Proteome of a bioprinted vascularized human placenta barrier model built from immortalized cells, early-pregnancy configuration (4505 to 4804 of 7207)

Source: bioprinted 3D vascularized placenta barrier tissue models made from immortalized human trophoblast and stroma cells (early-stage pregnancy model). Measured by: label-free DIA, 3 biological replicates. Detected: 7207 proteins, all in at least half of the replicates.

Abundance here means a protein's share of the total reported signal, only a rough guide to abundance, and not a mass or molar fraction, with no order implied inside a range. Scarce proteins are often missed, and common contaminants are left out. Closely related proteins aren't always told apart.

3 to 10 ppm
- AAGAB Alpha- and gamma-adaptin-binding protein p34
- ABAT 4-aminobutyrate aminotransferase, mitochondrial
- ACAD11 Acyl-CoA dehydrogenase family member 11
- ACYP1 Acylphosphatase-1
- ADGRG6 Adhesion G-protein coupled receptor G6
- ADO 2-aminoethanethiol dioxygenase
- AHCYL2 Adenosylhomocysteinase 3
- AKR1C3 Aldo-keto reductase family 1 member C3
- ANGPTL2 Angiopoietin-related protein 2
- APOL3 Apolipoprotein L3
- ARAF Serine/threonine-protein kinase A-Raf
- ARG1 Arginase-1
- ARG2 Arginase-2, mitochondrial
- ARHGAP12 Rho GTPase-activating protein 12
- ARHGAP21 Rho GTPase-activating protein 21
- ATP6V0A2 V-type proton ATPase 116 kDa subunit a 2
- ATP7B Copper-transporting ATPase 2
- ATXN3 Ataxin-3
- AURKB Aurora kinase B
- AVEN Cell death regulator Aven
- B3GNT3 N-acetyllactosaminide beta-1,3-N-acetylglucosaminyltransferase 3
- BCAR3 Breast cancer anti-estrogen resistance protein 3
- BGN Biglycan
- BIRC2 Baculoviral IAP repeat-containing protein 2
- BORCS6 BLOC-1-related complex subunit 6
- BPTF Nucleosome-remodeling factor subunit BPTF
- BRMS1L Breast cancer metastasis-suppressor 1-like protein
- BTF3 Transcription factor BTF3
- C1QTNF3 Complement C1q tumor necrosis factor-related protein 3
- CBFB Core-binding factor subunit beta
- CBLB E3 ubiquitin-protein ligase CBL-B
- CBX5 Chromobox protein homolog 5
- CCDC134 Coiled-coil domain-containing protein 134
- CCDC141 Coiled-coil domain-containing protein 141
- CCNYL1 Cyclin-Y-like protein 1
- CD34 Hematopoietic progenitor cell antigen CD34
- CDH3 Cadherin-3
- CDYL Chromodomain Y-like protein
- CEP97 Centrosomal protein of 97 kDa
- CHAC2 Glutathione-specific gamma-glutamylcyclotransferase 2
- CHAF1B Chromatin assembly factor 1 subunit B
- CHAT Choline O-acetyltransferase
- CHMP2B Charged multivesicular body protein 2b
- CHTF18 Chromosome transmission fidelity protein 18 homolog
- CIAO2A Cytosolic iron-sulfur assembly component 2A
- CILP2 Cartilage intermediate layer protein 2
- CLCN3 H(+)/Cl(-) exchange transporter 3
- CLDN3 Claudin-3
- CLDN5 Claudin-5
- CLIC5 Chloride intracellular channel protein 5
- CLMN Calmin
- CMSS1 Protein CMSS1
- CNOT2 CCR4-NOT transcription complex subunit 2
- CNOT7 CCR4-NOT transcription complex subunit 7
- COMMD7 COMM domain-containing protein 7
- COX7A1 Cytochrome c oxidase subunit 7A1, mitochondrial
- COX7A2L Cytochrome c oxidase subunit 7A2-like, mitochondrial
- CRBN Protein cereblon
- CRISPLD2 Cysteine-rich secretory protein LCCL domain-containing 2
- CTDNEP1 CTD nuclear envelope phosphatase 1
- CUL7 Cullin-7
- CWC22 Pre-mRNA-splicing factor CWC22 homolog
- CWC27 Spliceosome-associated protein CWC27 homolog
- CYBRD1 Plasma membrane ascorbate-dependent reductase CYBRD1
- DAGLB Diacylglycerol lipase-beta
- DAPK3 Death-associated protein kinase 3
- DCAF1 DDB1- and CUL4-associated factor 1
- DENND5B DENN domain-containing protein 5B
- DERL2 Derlin-2
- DMAC2L ATP synthase subunit s, mitochondrial
- DMAP1 DNA methyltransferase 1-associated protein 1
- DNAJB6 DnaJ homolog subfamily B member 6
- DNTTIP2 Deoxynucleotidyltransferase terminal-interacting protein 2
- DPH6 Diphthine--ammonia ligase
- DPP8 Dipeptidyl peptidase 8
- DR1 Protein Dr1
- DYNLL2 Dynein light chain 2, cytoplasmic
- EDEM1 ER degradation-enhancing alpha-mannosidase-like protein 1
- EED Polycomb protein EED
- EPHB2 Ephrin type-B receptor 2
- EVPL Envoplakin
- EXD2 Exonuclease 3'-5' domain-containing protein 2
- EXT2 Exostosin-2
- FAM169A Soluble lamin-associated protein of 75 kDa
- FBLIM1 Filamin-binding LIM protein 1
- FCSK L-fucose kinase
- FEM1B Protein fem-1 homolog B
- FMNL3 Formin-like protein 3
- FN3K Fructosamine-3-kinase
- FSTL1 Follistatin-related protein 1
- FUT11 GDP-fucose protein O-fucosyltransferase 4
- FZD6 Frizzled-6
- GIGYF2 GRB10-interacting GYF protein 2
- GIMAP7 GTPase IMAP family member 7
- GLE1 mRNA export factor GLE1
- GOLPH3L Golgi phosphoprotein 3-like
- GPAT4 Glycerol-3-phosphate acyltransferase 4
- GPCPD1 Glycerophosphocholine phosphodiesterase GPCPD1
- GRB7 Growth factor receptor-bound protein 7
- GRN Progranulin
- GSTCD Glutathione S-transferase C-terminal domain-containing protein
- GTF2B Transcription initiation factor IIB
- HAUS4 HAUS augmin-like complex subunit 4
- HDHD3 Haloacid dehalogenase-like hydrolase domain-containing protein 3
- HERC3 Probable E3 ubiquitin-protein ligase HERC3
- HKDC1 Hexokinase HKDC1
- HMMR Hyaluronan mediated motility receptor
- HPS6 BLOC-2 complex member HPS6
- HSD17B8 (3R)-3-hydroxyacyl-CoA dehydrogenase
- IBA57 Iron-sulfur cluster assembly factor IBA57, mitochondrial
- IFIT2 Interferon-induced protein with tetratricopeptide repeats 2
- IMP4 U3 small nucleolar ribonucleoprotein protein IMP4
- INA Alpha-internexin
- INPP5A Inositol polyphosphate-5-phosphatase A
- IRAK4 Interleukin-1 receptor-associated kinase 4
- IRF2BP2 Interferon regulatory factor 2-binding protein 2
- ISG20 Interferon-stimulated gene 20 kDa protein
- KCTD5 BTB/POZ domain-containing protein KCTD5
- KDM3A Lysine-specific demethylase 3A
- KDR Vascular endothelial growth factor receptor 2
- KIDINS220 Kinase D-interacting substrate of 220 kDa
- KIF21A Kinesin-like protein KIF21A
- L1RE1 LINE-1 retrotransposable element ORF1 protein
- LARP4 La-related protein 4
- LDAF1 Lipid droplet assembly factor 1
- LIFR Leukemia inhibitory factor receptor
- LMBRD1 Lysosomal cobalamin transport escort protein LMBD1
- LOX Protein-lysine 6-oxidase
- LPGAT1 Acyl-CoA:lysophosphatidylglycerol acyltransferase 1
- LRRC8D Volume-regulated anion channel subunit LRRC8D
- LYPD3 Ly6/PLAUR domain-containing protein 3
- MAN1A1 Mannosyl-oligosaccharide 1,2-alpha-mannosidase IA
- MAN2A2 Alpha-mannosidase 2x
- MAP7 Ensconsin
- MCCC1 Methylcrotonoyl-CoA carboxylase subunit alpha, mitochondrial
- MCFD2 Multiple coagulation factor deficiency protein 2
- MCUB Calcium uniporter regulatory subunit MCUb, mitochondrial
- METTL5 rRNA N(6)-adenosine-methyltransferase METTL5
- METTL9 Protein-L-histidine N-pros-methyltransferase
- MIF4GD MIF4G domain-containing protein
- MIS12 Protein MIS12 homolog
- MRPL10 Large ribosomal subunit protein uL10m
- MRPL13 Large ribosomal subunit protein uL13m
- MRPL23 Large ribosomal subunit protein uL23m
- MRPL46 Large ribosomal subunit protein mL46
- MSI2 RNA-binding protein Musashi homolog 2
- MTSS2 Protein MTSS 2
- MTX3 Metaxin-3
- MXRA8 Matrix remodeling-associated protein 8
- MYO5A Unconventional myosin-Va
- MYO5C Unconventional myosin-Vc
- NCAM1 Neural cell adhesion molecule 1
- NCAPD3 Condensin-2 complex subunit D3
- NCBP3 Nuclear cap-binding protein subunit 3
- NCK1 SH2/SH3 adapter protein NCK1
- NDUFB1 NADH dehydrogenase [ubiquinone] 1 beta subcomplex subunit 1
- NF2 Merlin
- NHLRC3 NHL repeat-containing protein 3
- NHP2 H/ACA ribonucleoprotein complex subunit 2
- NKIRAS2 NF-kappa-B inhibitor-interacting Ras-like protein 2
- NOMO1 BOS complex subunit NOMO1
- NOP14 Nucleolar protein 14
- NOTCH1 Neurogenic locus notch homolog protein 1
- NR2C2 Nuclear receptor subfamily 2 group C member 2
- NT5DC3 5'-nucleotidase domain-containing protein 3
- NUDT3 Diphosphoinositol polyphosphate phosphohydrolase 1
- NUDT4 Diphosphoinositol polyphosphate phosphohydrolase 2
- NUDT8 Mitochondrial coenzyme A diphosphatase NUDT8
- OAF Out at first protein homolog
- OSBPL5 Oxysterol-binding protein-related protein 5
- OTUD7B OTU domain-containing protein 7B
- PALD1 Paladin
- PALM Paralemmin-1
- PARD6B Partitioning defective 6 homolog beta
- PAWR PRKC apoptosis WT1 regulator protein
- PCDH7 Protocadherin-7
- PCID2 PCI domain-containing protein 2
- PDLIM4 PDZ and LIM domain protein 4
- PHAF1 Phagosome assembly factor 1
- PHLDA2 Pleckstrin homology-like domain family A member 2
- PIGO GPI ethanolamine phosphate transferase 3, catalytic subunit
- PIK3CA Phosphatidylinositol 4,5-bisphosphate 3-kinase catalytic subunit alpha isoform
- PIP4P1 Type 1 phosphatidylinositol 4,5-bisphosphate 4-phosphatase
- PIR Pirin
- PITHD1 PITH domain-containing protein 1
- PLBD1 Phospholipase B-like 1
- PLD2 Phospholipase D2
- POLG DNA polymerase subunit gamma-1
- POLG2 DNA polymerase subunit gamma-2
- POLR2L DNA-directed RNA polymerases I, II, and III subunit RPABC5
- PPP1R14B Protein phosphatase 1 regulatory subunit 14B
- PPP2CB Serine/threonine-protein phosphatase 2A catalytic subunit beta isoform
- PRKG1 cGMP-dependent protein kinase 1
- PRPF39 Pre-mRNA-processing factor 39
- PRRC2A Protein PRRC2A
- PSG4 Pregnancy-specific beta-1-glycoprotein 4
- PTEN Phosphatidylinositol 3,4,5-trisphosphate 3-phosphatase and dual-specificity protein phosphatase PTEN
- PTGS1 Prostaglandin G/H synthase 1
- PTPRG Receptor-type tyrosine-protein phosphatase gamma
- PTPRK Receptor-type tyrosine-protein phosphatase kappa
- PTRHD1 Putative peptidyl-tRNA hydrolase PTRHD1
- PXMP2 Peroxisomal membrane protein 2
- QKI KH domain-containing RNA-binding protein QKI
- QPCTL Glutaminyl-peptide cyclotransferase-like protein
- RAB6B Ras-related protein Rab-6B
- RACGAP1 Rac GTPase-activating protein 1
- RAD51 DNA repair protein RAD51 homolog 1
- RAF1 RAF proto-oncogene serine/threonine-protein kinase
- RASSF3 Ras association domain-containing protein 3
- RB1 Retinoblastoma-associated protein
- RBM27 RNA-binding protein 27
- RBM5 RNA-binding protein 5
- RGN Regucalcin
- RIOX2 Ribosomal oxygenase 2
- RNASEH2A Ribonuclease H2 subunit A
- RPF2 Ribosome production factor 2 homolog
- RPL36AL Ribosomal protein eL42-like
- RPUSD2 Pseudouridylate synthase RPUSD2
- RRP7A Ribosomal RNA-processing protein 7 homolog A
- S100A9 Protein S100-A9
- S1PR1 Sphingosine 1-phosphate receptor 1
- SAFB Scaffold attachment factor B1
- SAMD9L Sterile alpha motif domain-containing protein 9-like
- SAP130 Histone deacetylase complex subunit SAP130
- SAP30BP SAP30-binding protein
- SCLY Selenocysteine lyase
- SCO2 Protein SCO2 homolog, mitochondrial
- SDHD Succinate dehydrogenase [ubiquinone] cytochrome b small subunit, mitochondrial
- SEC61A2 Protein transport protein Sec61 subunit alpha isoform 2
- SEMG1 Semenogelin-1
- SEMG2 Semenogelin-2
- SERINC3 Serine incorporator 3
- SH3D19 SH3 domain-containing protein 19
- SHROOM2 Protein Shroom2
- SIK3 Serine/threonine-protein kinase SIK3
- SIRPA Tyrosine-protein phosphatase non-receptor type substrate 1
- SIRT2 NAD-dependent protein deacetylase sirtuin-2
- SLC25A46 Mitochondrial outer membrane protein SLC25A46
- SLC39A14 Metal cation symporter ZIP14
- SLC43A2 Large neutral amino acids transporter small subunit 4
- SLC4A2 Anion exchange protein 2
- SLC7A8 Large neutral amino acids transporter small subunit 2
- SMAD4 Mothers against decapentaplegic homolog 4
- SMAP2 Stromal membrane-associated protein 2
- SMPD1 Sphingomyelin phosphodiesterase
- SMURF1 E3 ubiquitin-protein ligase SMURF1
- SMYD3 Histone-lysine N-methyltransferase SMYD3
- SNX18 Sorting nexin-18
- SP3 Transcription factor Sp3
- SRBD1 S1 RNA-binding domain-containing protein 1
- STAT5B Signal transducer and activator of transcription 5B
- STK26 Serine/threonine-protein kinase 26
- SUCO SUN domain-containing ossification factor
- SULF2 Extracellular sulfatase Sulf-2
- SUMF1 Formylglycine-generating enzyme
- SVIP Small VCP/p97-interacting protein
- SYVN1 E3 ubiquitin-protein ligase synoviolin
- TACC1 Transforming acidic coiled-coil-containing protein 1
- TBC1D8 TBC1 domain family member 8
- TBCEL Tubulin-specific chaperone cofactor E-like protein
- TBCK TBC domain-containing protein kinase-like protein
- TDP1 Tyrosyl-DNA phosphodiesterase 1
- TGFBRAP1 Transforming growth factor-beta receptor-associated protein 1
- THG1L Probable tRNA(His) guanylyltransferase
- TMEM179B Transmembrane protein 179B
- TMPPE Transmembrane protein with metallophosphoesterase domain
- TMSB10 Thymosin beta-10
- TMSB4X Thymosin beta-4
- TOR2A Torsin-2A
- TPCN1 Two pore channel protein 1
- TRAM2 Translocating chain-associated membrane protein 2
- TRIM4 E3 ubiquitin-protein ligase TRIM4
- TRMT112 Multifunctional methyltransferase subunit TRM112-like protein
- TRMT2A tRNA (uracil-5-)-methyltransferase homolog A
- TSPAN6 Tetraspanin-6
- TSPAN9 Tetraspanin-9
- TTC1 Tetratricopeptide repeat protein 1
- TXN2 Thioredoxin, mitochondrial
- TYK2 Non-receptor tyrosine-protein kinase TYK2
- TYW5 tRNA wybutosine-synthesizing protein 5
- UBQLN1 Ubiquilin-1
- UGT1A6 UDP-glucuronosyltransferase 1A6
- UNC119B Protein unc-119 homolog B
- UPF3B Regulator of nonsense transcripts 3B
- UPK1B Uroplakin-1b
- UQCC2 Ubiquinol-cytochrome c reductase complex assembly factor 2
- USE1 Vesicle transport protein USE1
- USP3 Ubiquitin carboxyl-terminal hydrolase 3
- USP32 Ubiquitin carboxyl-terminal hydrolase 32
- VAMP2 Vesicle-associated membrane protein 2
- VANGL1 Vang-like protein 1
- VMA12 Vacuolar ATPase assembly protein VMA12
- WDR37 WD repeat-containing protein 37
- WDR91 WD repeat-containing protein 91
- WNT5A Protein Wnt-5a
- YAP1 Transcriptional coactivator YAP1
- YLPM1 YLP motif-containing protein 1
- YOD1 Ubiquitin thioesterase OTU1
- ZC3H4 Zinc finger CCCH domain-containing protein 4
- ZNF384 Zinc finger protein 384